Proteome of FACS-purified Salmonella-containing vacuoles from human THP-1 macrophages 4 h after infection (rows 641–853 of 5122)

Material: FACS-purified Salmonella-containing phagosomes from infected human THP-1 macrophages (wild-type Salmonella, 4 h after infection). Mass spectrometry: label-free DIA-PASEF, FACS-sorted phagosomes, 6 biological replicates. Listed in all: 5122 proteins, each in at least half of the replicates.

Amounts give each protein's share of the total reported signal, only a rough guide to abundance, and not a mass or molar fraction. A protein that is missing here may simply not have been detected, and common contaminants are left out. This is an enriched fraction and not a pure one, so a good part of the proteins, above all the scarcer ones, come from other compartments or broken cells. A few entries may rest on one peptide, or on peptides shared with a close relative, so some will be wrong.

rank,symbol,protein,organism,abundance (ppm),seen_in,annotated_in
641,RPS7,Small ribosomal subunit protein eS7,Homo sapiens,280,6/6,cytoplasm and cytoskeleton
642,DHCR24,Delta(24)-sterol reductase,Homo sapiens,280,6/6,endoplasmic reticulum and Golgi
643,YIPF3,Protein YIPF3,Homo sapiens,280,6/6,cell membrane and cytoplasm
644,VCP,Transitional endoplasmic reticulum ATPase,Homo sapiens,280,6/6,cytoplasm and cytosol
645,LYN,Tyrosine-protein kinase Lyn,Homo sapiens,280,6/6,cell membrane and nucleus
646,DNAJA3,"DnaJ homolog subfamily A member 3, mitochondrial",Homo sapiens,280,6/6,mitochondrion and cytoplasm
647,ARF4,ADP-ribosylation factor 4,Homo sapiens,280,6/6,Golgi and membrane
648,NCLN,BOS complex subunit NCLN,Homo sapiens,280,6/6,endoplasmic reticulum
649,GSN,Gelsolin,Homo sapiens,280,6/6,cytoplasm and cytoskeleton
650,SLC15A3,Solute carrier family 15 member 3,Homo sapiens,280,6/6,lysosome and endosome membrane
651,AP2M1,AP-2 complex subunit mu,Homo sapiens,280,6/6,cell membrane and membrane
652,NCEH1,Neutral cholesterol ester hydrolase 1,Homo sapiens,280,6/6,cell membrane and microsome
653,rplK,Large ribosomal subunit protein uL11,Salmonella enterica,280,6/6,
654,SURF1,Surfeit locus protein 1,Homo sapiens,280,6/6,mitochondrion
655,rpsA,30S ribosomal protein S1,Salmonella enterica,270,6/6,
656,TIMMDC1,"Complex I assembly factor TIMMDC1, mitochondrial",Homo sapiens,270,6/6,mitochondrion
657,KRTCAP2,Dolichyl-diphosphooligosaccharide--protein glycosyltransferase subunit KCP2,Homo sapiens,270,6/6,endoplasmic reticulum
658,EIF4A1,Eukaryotic initiation factor 4A-I,Homo sapiens,270,6/6,cytoplasm and perinuclear region
659,HARS2,"Histidine--tRNA ligase, mitochondrial",Homo sapiens,270,6/6,mitochondrion
660,RPL17,Large ribosomal subunit protein uL22,Homo sapiens,270,6/6,cytoplasm
661,ANXA5,Annexin A5,Homo sapiens,270,6/6,
662,TYROBP,TYRO protein tyrosine kinase-binding protein,Homo sapiens,270,6/6,cell membrane
663,TOMM7,Mitochondrial import receptor subunit TOM7 homolog,Homo sapiens,270,6/6,mitochondrion
664,MRPL9,Large ribosomal subunit protein bL9m,Homo sapiens,270,6/6,mitochondrion
665,FBL,rRNA 2'-O-methyltransferase fibrillarin,Homo sapiens,270,6/6,nucleus and nucleolus
666,fusA,Elongation factor G,Salmonella enterica,270,6/6,
667,MRPS28,Small ribosomal subunit protein bS1m,Homo sapiens,270,6/6,mitochondrion
668,RPS25,Small ribosomal subunit protein eS25,Homo sapiens,270,6/6,cytoplasm
669,MTHFD1L,"Monofunctional C1-tetrahydrofolate synthase, mitochondrial",Homo sapiens,270,6/6,mitochondrion
670,GPAA1,GPI-anchor transamidase component GPAA1,Homo sapiens,270,6/6,endoplasmic reticulum
671,ERBIN,Erbin,Homo sapiens,270,6/6,cell junction and hemidesmosome
672,RPL3,Large ribosomal subunit protein uL3,Homo sapiens,270,6/6,nucleus and nucleolus
673,RPL35,Large ribosomal subunit protein uL29,Homo sapiens,270,6/6,cytoplasm
674,ADGRE5,Adhesion G protein-coupled receptor E5,Homo sapiens,270,6/6,cell membrane and secreted
675,GAA,Lysosomal alpha-glucosidase,Homo sapiens,270,6/6,lysosome
676,RHOT2,Mitochondrial Rho GTPase 2,Homo sapiens,270,6/6,mitochondrion
677,hupB,DNA-binding protein HU-beta,Salmonella enterica,270,6/6,
678,ALDH9A1,4-trimethylaminobutyraldehyde dehydrogenase,Homo sapiens,270,6/6,cytoplasm and cytosol
679,acnB,Aconitate hydratase B,Salmonella enterica,260,6/6,
680,RPL9,Large ribosomal subunit protein uL6,Homo sapiens,260,6/6,cytoplasm
681,rplP,Large ribosomal subunit protein uL16,Salmonella enterica,260,6/6,
682,MRPS30,Large ribosomal subunit protein mL65,Homo sapiens,260,6/6,mitochondrion
683,CTSS,Cathepsin S,Homo sapiens,260,6/6,lysosome and secreted
684,rplX,Large ribosomal subunit protein uL24,Salmonella enterica,260,6/6,
685,rplA,Large ribosomal subunit protein uL1,Salmonella enterica,260,6/6,
686,narG,nitrate reductase (quinone),Salmonella enterica,260,5/6,
687,rplD,Large ribosomal subunit protein uL4,Salmonella enterica,260,6/6,
688,RAB18,Ras-related protein Rab-18,Homo sapiens,260,6/6,endoplasmic reticulum and Golgi
689,TMEM126A,Transmembrane protein 126A,Homo sapiens,260,6/6,mitochondrion
690,RPS6,Small ribosomal subunit protein eS6,Homo sapiens,260,6/6,cytoplasm and nucleus
691,PUS1,Pseudouridylate synthase 1 homolog,Homo sapiens,260,6/6,mitochondrion and nucleus
692,MSRA,Mitochondrial peptide methionine sulfoxide reductase,Homo sapiens,260,6/6,mitochondrion and cytoplasm
693,NDUFAF2,NADH dehydrogenase [ubiquinone] 1 alpha subcomplex assembly factor 2,Homo sapiens,260,6/6,mitochondrion
694,SLC25A20,Mitochondrial carnitine/acylcarnitine carrier protein,Homo sapiens,260,6/6,mitochondrion
695,cypD,Peptidyl-prolyl cis-trans isomerase D,Salmonella enterica,260,6/6,
696,AGPAT5,1-acyl-sn-glycerol-3-phosphate acyltransferase epsilon,Homo sapiens,260,6/6,endoplasmic reticulum and nucleus
697,MAN2A1,Alpha-mannosidase 2,Homo sapiens,260,6/6,Golgi
698,HMOX1,Heme oxygenase 1,Homo sapiens,260,6/6,endoplasmic reticulum
699,TMLHE,"Trimethyllysine dioxygenase, mitochondrial",Homo sapiens,260,6/6,mitochondrion
700,pdgL,D-alanyl-D-alanine dipeptidase,Salmonella enterica,260,6/6,
701,CISD1,CDGSH iron-sulfur domain-containing protein 1,Homo sapiens,260,6/6,mitochondrion
702,RPS19,Small ribosomal subunit protein eS19,Homo sapiens,260,6/6,cytoplasm and nucleus
703,STING1,Stimulator of interferon genes protein,Homo sapiens,250,6/6,endoplasmic reticulum and cytoplasm
704,B4GALT1,"Beta-1,4-galactosyltransferase 1",Homo sapiens,250,6/6,Golgi and cell membrane
705,DNAJC11,DnaJ homolog subfamily C member 11,Homo sapiens,250,6/6,mitochondrion
706,glpD,Glycerol-3-phosphate dehydrogenase,Salmonella enterica,250,6/6,
707,PDPR,"Pyruvate dehydrogenase phosphatase regulatory subunit, mitochondrial",Homo sapiens,250,6/6,mitochondrion
708,GHDC,GH3 domain-containing protein,Homo sapiens,250,6/6,endoplasmic reticulum and nucleus
709,IPO5,Importin-5,Homo sapiens,250,6/6,cytoplasm and nucleus
710,SAR1A,Small COPII coat GTPase SAR1A,Homo sapiens,250,6/6,endoplasmic reticulum and Golgi
711,ERAP1,Endoplasmic reticulum aminopeptidase 1,Homo sapiens,250,6/6,endoplasmic reticulum
712,MT-ND5,NADH-ubiquinone oxidoreductase chain 5,Homo sapiens,250,6/6,mitochondrion
713,MYO6,Unconventional myosin-VI,Homo sapiens,250,6/6,Golgi and nucleus
714,RMDN3,Regulator of microtubule dynamics protein 3,Homo sapiens,250,6/6,mitochondrion and cytoplasm
715,VAT1,Synaptic vesicle membrane protein VAT-1 homolog,Homo sapiens,250,6/6,cytoplasm and mitochondrion
716,SCAMP2,Secretory carrier-associated membrane protein 2,Homo sapiens,250,6/6,Golgi and recycling endosome membrane
717,TPP1,Tripeptidyl-peptidase 1,Homo sapiens,250,6/6,lysosome and melanosome
718,pgk,Phosphoglycerate kinase,Salmonella enterica,250,6/6,
719,HMGCL,"Hydroxymethylglutaryl-CoA lyase, mitochondrial",Homo sapiens,250,6/6,mitochondrion and peroxisome
720,rpsS,Small ribosomal subunit protein uS19,Salmonella enterica,250,6/6,
721,IDH3G,"Isocitrate dehydrogenase [NAD] subunit gamma, mitochondrial",Homo sapiens,250,6/6,mitochondrion
722,PFN1,Profilin-1,Homo sapiens,250,6/6,cytoplasm and cytoskeleton
723,MOGS,Mannosyl-oligosaccharide glucosidase,Homo sapiens,250,6/6,endoplasmic reticulum
724,P2RX4,P2X purinoceptor 4,Homo sapiens,250,6/6,cell membrane and lysosome
725,PDHX,"Pyruvate dehydrogenase protein X component, mitochondrial",Homo sapiens,250,6/6,mitochondrion
726,HNRNPM,Heterogeneous nuclear ribonucleoprotein M,Homo sapiens,250,6/6,nucleus and nucleolus
727,HEXB,Beta-hexosaminidase subunit beta,Homo sapiens,250,6/6,lysosome and cytoplasmic vesicle
728,NIPSNAP1,Protein NipSnap homolog 1,Homo sapiens,250,6/6,mitochondrion
729,SLC17A5,Sialin,Homo sapiens,250,6/6,basolateral cell membrane and cytoplasmic vesicle
730,RPL23,Large ribosomal subunit protein uL14,Homo sapiens,250,6/6,cytoplasm
731,ABCB6,ATP-binding cassette sub-family B member 6,Homo sapiens,250,5/6,cell membrane and mitochondrion
732,GALNT2,Polypeptide N-acetylgalactosaminyltransferase 2,Homo sapiens,250,6/6,Golgi and secreted
733,SARS2,"Serine--tRNA ligase, mitochondrial",Homo sapiens,250,6/6,mitochondrion
734,VAMP7,Vesicle-associated membrane protein 7,Homo sapiens,250,6/6,cytoplasmic vesicle and secretory vesicle membrane
735,PMPCA,Mitochondrial-processing peptidase subunit alpha,Homo sapiens,240,6/6,mitochondrion
736,SUN2,SUN domain-containing protein 2,Homo sapiens,240,6/6,nucleus and endosome membrane
737,rpsI,Small ribosomal subunit protein uS9,Salmonella enterica,240,6/6,
738,MRPS18A,Large ribosomal subunit protein mL66,Homo sapiens,240,6/6,mitochondrion
739,HIBADH,"3-hydroxyisobutyrate dehydrogenase, mitochondrial",Homo sapiens,240,6/6,mitochondrion
740,CCDC47,PAT complex subunit CCDC47,Homo sapiens,240,6/6,endoplasmic reticulum and rough endoplasmic reticulum membrane
741,NSDHL,"Sterol-4-alpha-carboxylate 3-dehydrogenase, decarboxylating",Homo sapiens,240,6/6,endoplasmic reticulum and lipid droplet
742,SUPV3L1,"ATP-dependent RNA helicase SUPV3L1, mitochondrial",Homo sapiens,240,6/6,nucleus and mitochondrion
743,DNAJC19,Mitochondrial import inner membrane translocase subunit TIM14,Homo sapiens,240,6/6,mitochondrion
744,ICAM3,Intercellular adhesion molecule 3,Homo sapiens,240,6/6,membrane
745,RAB31,Ras-related protein Rab-31,Homo sapiens,240,6/6,Golgi and early endosome
746,GUSB,Beta-glucuronidase,Homo sapiens,240,6/6,lysosome
747,rpsH,Small ribosomal subunit protein uS8,Salmonella enterica,240,6/6,
748,ARF5,ADP-ribosylation factor 5,Homo sapiens,240,6/6,Golgi and cytoplasm
749,ARL1,ADP-ribosylation factor-like protein 1,Homo sapiens,240,6/6,Golgi and membrane
750,LRP1,Prolow-density lipoprotein receptor-related protein 1,Homo sapiens,240,6/6,cell membrane and membrane
751,TCIRG1,V-type proton ATPase 116 kDa subunit a 3,Homo sapiens,240,6/6,membrane
752,MCCC1,"Methylcrotonoyl-CoA carboxylase subunit alpha, mitochondrial",Homo sapiens,240,6/6,mitochondrion
753,CLTA,Clathrin light chain A,Homo sapiens,240,6/6,cytoplasmic vesicle membrane and membrane
754,ECHDC1,Ethylmalonyl-CoA decarboxylase,Homo sapiens,240,6/6,cytoplasm and cytosol
755,CDC42,Cell division control protein 42 homolog,Homo sapiens,240,6/6,cell membrane and cytoplasm
756,RPS29,Small ribosomal subunit protein uS14,Homo sapiens,240,6/6,cytoplasm and cytosol
757,PCCB,"Propionyl-CoA carboxylase beta chain, mitochondrial",Homo sapiens,240,6/6,mitochondrion
758,prs,Ribose-phosphate pyrophosphokinase,Salmonella enterica,240,6/6,
759,MRPL46,Large ribosomal subunit protein mL46,Homo sapiens,240,6/6,mitochondrion
760,SRPRA,Signal recognition particle receptor subunit alpha,Homo sapiens,240,6/6,endoplasmic reticulum
761,TM9SF2,Transmembrane 9 superfamily member 2,Homo sapiens,230,6/6,endosome membrane and Golgi
762,RPL28,Large ribosomal subunit protein eL28,Homo sapiens,230,6/6,cytoplasm
763,JAGN1,Protein jagunal homolog 1,Homo sapiens,230,6/6,endoplasmic reticulum
764,MRPS6,Small ribosomal subunit protein bS6m,Homo sapiens,230,6/6,mitochondrion
765,CRTAP,Cartilage-associated protein,Homo sapiens,230,6/6,secreted and extracellular space
766,rplN,Large ribosomal subunit protein uL14,Salmonella enterica,230,6/6,
767,GLB1,Beta-galactosidase,Homo sapiens,230,6/6,lysosome and cytoplasm
768,phoP,Virulence transcriptional regulatory protein PhoP,Salmonella enterica,230,6/6,cytoplasm
769,SDHD,"Succinate dehydrogenase [ubiquinone] cytochrome b small subunit, mitochondrial",Homo sapiens,230,6/6,mitochondrion
770,STXBP2,Syntaxin-binding protein 2,Homo sapiens,230,6/6,
771,GLIPR2,Golgi-associated plant pathogenesis-related protein 1,Homo sapiens,230,6/6,Golgi
772,LAMTOR2,Ragulator complex protein LAMTOR2,Homo sapiens,230,6/6,late endosome membrane and lysosome
773,MGAT2,"Alpha-1,6-mannosyl-glycoprotein 2-beta-N-acetylglucosaminyltransferase",Homo sapiens,230,6/6,Golgi
774,PLEKHO2,Pleckstrin homology domain-containing family O member 2,Homo sapiens,230,6/6,
775,ACAA1,"3-ketoacyl-CoA thiolase, peroxisomal",Homo sapiens,230,6/6,peroxisome
776,GPR4,G-prodeshotein coupled receptor 4,Homo sapiens,230,5/6,cell membrane
777,ALDH1L2,Mitochondrial 10-formyltetrahydrofolate dehydrogenase,Homo sapiens,230,6/6,mitochondrion
778,PTTG1IP,Pituitary tumor-transforming gene 1 protein-interacting protein,Homo sapiens,230,6/6,membrane and cytoplasm
779,rpsC,Small ribosomal subunit protein uS3,Salmonella enterica,230,6/6,
780,CARS2,"Probable cysteine--tRNA ligase, mitochondrial",Homo sapiens,230,6/6,mitochondrion
781,NDUFB6,NADH dehydrogenase [ubiquinone] 1 beta subcomplex subunit 6,Homo sapiens,230,6/6,mitochondrion
782,CD44,CD44 antigen,Homo sapiens,230,6/6,cell membrane and cell projection
783,COQ8A,"Atypical kinase COQ8A, mitochondrial",Homo sapiens,230,6/6,mitochondrion
784,HSD17B11,Estradiol 17-beta-dehydrogenase 11,Homo sapiens,230,6/6,endoplasmic reticulum and lipid droplet
785,ABCB7,"Iron-sulfur clusters transporter ABCB7, mitochondrial",Homo sapiens,230,6/6,mitochondrion
786,RHOT1,Mitochondrial Rho GTPase 1,Homo sapiens,230,6/6,mitochondrion
787,TIMM9,Mitochondrial import inner membrane translocase subunit Tim9,Homo sapiens,230,6/6,mitochondrion
788,YWHAG,14-3-3 protein gamma,Homo sapiens,230,6/6,cytoplasm and cytosol
789,CYB5B,Cytochrome b5 type B,Homo sapiens,230,6/6,mitochondrion
790,IER3IP1,Immediate early response 3-interacting protein 1,Homo sapiens,230,6/6,endoplasmic reticulum
791,YIPF4,Protein YIPF4,Homo sapiens,230,6/6,Golgi
792,RPS14,Small ribosomal subunit protein uS11,Homo sapiens,230,6/6,cytoplasm and nucleus
793,ATP6V0A1,V-type proton ATPase 116 kDa subunit a 1,Homo sapiens,220,6/6,cytoplasmic vesicle and clathrin-coated vesicle membrane
794,NDUFA12,NADH dehydrogenase [ubiquinone] 1 alpha subcomplex subunit 12,Homo sapiens,220,6/6,mitochondrion
795,RPL32,Large ribosomal subunit protein eL32,Homo sapiens,220,6/6,cytoplasm
796,GRN,Progranulin,Homo sapiens,220,6/6,secreted and lysosome
797,EVI2B,Protein EVI2B,Homo sapiens,220,6/6,membrane
798,UQCC2,Ubiquinol-cytochrome c reductase complex assembly factor 2,Homo sapiens,220,6/6,mitochondrion
799,MRPL20,Large ribosomal subunit protein bL20m,Homo sapiens,220,6/6,mitochondrion
800,DNAJB11,DnaJ homolog subfamily B member 11,Homo sapiens,220,6/6,endoplasmic reticulum
801,LMNA,Prelamin-A/C,Homo sapiens,220,6/6,nucleus and nucleoplasm
802,ECI2,Enoyl-CoA delta isomerase 2,Homo sapiens,220,6/6,mitochondrion and peroxisome
803,MRPS2,Small ribosomal subunit protein uS2m,Homo sapiens,220,6/6,mitochondrion
804,MRPL24,Large ribosomal subunit protein uL24m,Homo sapiens,220,6/6,mitochondrion
805,RTN3,Reticulon-3,Homo sapiens,220,6/6,endoplasmic reticulum and Golgi
806,RHOG,Rho-related GTP-binding protein RhoG,Homo sapiens,220,6/6,cell membrane
807,MRPS22,Small ribosomal subunit protein mS22,Homo sapiens,220,6/6,mitochondrion
808,FUNDC2,FUN14 domain-containing protein 2,Homo sapiens,220,6/6,mitochondrion and nucleus
809,CTSL,Procathepsin L,Homo sapiens,220,6/6,lysosome and apical cell membrane
810,MTPAP,"Poly(A) RNA polymerase, mitochondrial",Homo sapiens,220,6/6,cytoplasm and mitochondrion
811,ERGIC1,Endoplasmic reticulum-Golgi intermediate compartment protein 1,Homo sapiens,220,6/6,endoplasmic reticulum and Golgi
812,MTFP1,Mitochondrial fission process protein 1,Homo sapiens,220,6/6,mitochondrion
813,YME1L1,ATP-dependent zinc metalloprotease YME1L1,Homo sapiens,220,6/6,mitochondrion
814,RPS27,Small ribosomal subunit protein eS27,Homo sapiens,220,6/6,cytoplasm and nucleus
815,LARS2,"Leucine--tRNA ligase, mitochondrial",Homo sapiens,210,6/6,mitochondrion
816,GARS1,Glycine--tRNA ligase,Homo sapiens,210,6/6,cytoplasm and cell projection
817,ATP6V0D1,V-type proton ATPase subunit d 1,Homo sapiens,210,6/6,membrane and lysosome
818,KTN1,Kinectin,Homo sapiens,210,6/6,endoplasmic reticulum
819,PHGDH,D-3-phosphoglycerate dehydrogenase,Homo sapiens,210,6/6,
820,RPL37A,Large ribosomal subunit protein eL43,Homo sapiens,210,6/6,cytoplasm
821,MCU,"Calcium uniporter protein, mitochondrial",Homo sapiens,210,6/6,mitochondrion
822,MMP9,Matrix metalloproteinase-9,Homo sapiens,210,6/6,secreted and extracellular space
823,MRPL53,Large ribosomal subunit protein mL53,Homo sapiens,210,6/6,mitochondrion
824,TBRG4,FAST kinase domain-containing protein 4,Homo sapiens,210,6/6,mitochondrion
825,MPC1,Mitochondrial pyruvate carrier 1,Homo sapiens,210,6/6,mitochondrion
826,TOMM5,Mitochondrial import receptor subunit TOM5 homolog,Homo sapiens,210,6/6,mitochondrion
827,pstS,Phosphate-binding protein PstS,Salmonella enterica,210,6/6,
828,NDUFAB1,"Acyl carrier protein, mitochondrial",Homo sapiens,210,6/6,mitochondrion
829,EDEM1,ER degradation-enhancing alpha-mannosidase-like protein 1,Homo sapiens,210,6/6,endoplasmic reticulum
830,PLEC,Plectin,Homo sapiens,210,6/6,cytoplasm and cytoskeleton
831,EEF1A1/EEF1A1P5,Elongation factor 1-alpha 1,Homo sapiens,210,6/6,cytoplasm and nucleus
832,AHNAK,Neuroblast differentiation-associated protein AHNAK,Homo sapiens,210,6/6,nucleus
833,AP2A1,AP-2 complex subunit alpha-1,Homo sapiens,210,6/6,cell membrane and membrane
834,RFT1,Man(5)GlcNAc(2)-PP-dolichol translocation protein RFT1,Homo sapiens,210,6/6,endoplasmic reticulum
835,YARS2,"Tyrosine--tRNA ligase, mitochondrial",Homo sapiens,210,6/6,mitochondrion
836,TMED1,Transmembrane emp24 domain-containing protein 1,Homo sapiens,210,6/6,cell membrane and endoplasmic reticulum
837,IGF2R,Cation-independent mannose-6-phosphate receptor,Homo sapiens,210,6/6,Golgi and endosome membrane
838,MRPS17,Small ribosomal subunit protein uS17m,Homo sapiens,210,6/6,mitochondrion
839,GNAS,Guanine nucleotide-binding protein G(s) subunit alpha isoforms XLas,Homo sapiens,210,6/6,cell membrane and apical cell membrane
840,PRXL2A,Peroxiredoxin-like 2A,Homo sapiens,210,6/6,cytoplasm and secreted
841,STRN3,Striatin-3,Homo sapiens,210,6/6,cytoplasm and membrane
842,MRPS10,Small ribosomal subunit protein uS10m,Homo sapiens,210,6/6,mitochondrion
843,PLP1,Myelin proteolipid protein,Homo sapiens,210,6/6,cell membrane and myelin membrane
844,TMX3,Protein disulfide-isomerase TMX3,Homo sapiens,210,6/6,endoplasmic reticulum
845,MAIP1,"m-AAA protease-interacting protein 1, mitochondrial",Homo sapiens,210,6/6,mitochondrion
846,FAM210A,Protein FAM210A,Homo sapiens,210,6/6,membrane and mitochondrion
847,cheW,Chemotaxis protein CheW,Salmonella enterica,210,6/6,
848,talB,Transaldolase,Salmonella enterica,210,6/6,
849,sctB1,SPI-1 type 3 secretion system translocon protein SctB,Salmonella enterica,210,6/6,secreted and host membrane
850,tsaA,Thioredoxin peroxidase,Salmonella enterica,200,6/6,
851,rpsD,Small ribosomal subunit protein uS4,Salmonella enterica,200,6/6,
852,RAB8A,Ras-related protein Rab-8A,Homo sapiens,200,6/6,cell membrane and Golgi
853,EPHX1,Epoxide hydrolase 1,Homo sapiens,200,6/6,microsome membrane and endoplasmic reticulum